== PRPF8 (pre-mRNA processing factor 8) in Equus caballus ==

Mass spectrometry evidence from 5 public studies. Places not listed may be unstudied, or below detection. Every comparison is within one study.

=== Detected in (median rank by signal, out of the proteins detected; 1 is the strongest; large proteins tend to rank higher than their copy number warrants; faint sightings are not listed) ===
  endometrium [#240 of 2000 (1 study)]
  myofibroblasts [#300 of 3200 (1 study)]
  right ventricle [#1700 of 4600 (1 study)]
  right atrium [#1800 of 4800 (1 study)]
  left ventricle [#1700 of 4500 (1 study)]
  left atrium [#1800 of 3500 (2 studies, 1700 to 1900)]
  deep digital flexor tendon [#2200 of 3900 (1 study)]

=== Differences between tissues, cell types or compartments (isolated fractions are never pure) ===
  deep digital flexor tendon vs common digital extensor tendon, in Equus caballus: 1.7× higher (n=19)